**BMP 18:2_22:6**

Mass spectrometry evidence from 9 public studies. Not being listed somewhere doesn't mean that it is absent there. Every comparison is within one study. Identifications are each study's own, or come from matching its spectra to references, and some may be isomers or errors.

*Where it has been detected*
liver (Mus musculus) | 3 studies
ear skin (Mus musculus) | 2 studies
HT-1080 cells (Homo sapiens) | 1 study
heart (Mus musculus) | 1 study
adrenal gland (Mus musculus) | 1 study
brown adipose tissue (Mus musculus) | 1 study
feces (Mus musculus) | 1 study
kidney (Mus musculus) | 1 study
small intestine (Mus musculus) | 1 study
testis (Mus musculus) | 1 study
lung (Mus musculus) | 1 study
lung (Mus musculus with Mycobacterium tuberculosis) | 1 study
liver tumor (Mus musculus) | 1 study

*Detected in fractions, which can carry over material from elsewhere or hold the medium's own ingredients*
heart, mitochondria (Mus musculus) | 1 study
skeletal muscle, mitochondria (Mus musculus) | 1 study

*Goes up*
Spade vs wild type at 10 weeks, in ear skin of mice at 10 weeks of age: 4.5x (n=3)
Fads2 knockout vs wild type, in liver of 8-10 week old male C57BL/6J mice: 2.4x (n=3)
12 weeks after Mycobacterium tuberculosis infection vs uninfected, in lung of adult female BALB/c mice: 2.1x (n=5)
4 weeks after Mycobacterium tuberculosis infection vs uninfected, in lung of adult female BALB/c mice: 1.7x (n=6)
Fads2 knockout vs wild type, in testis of 8-10 week old male C57BL/6J mice: 5.5x (n=3)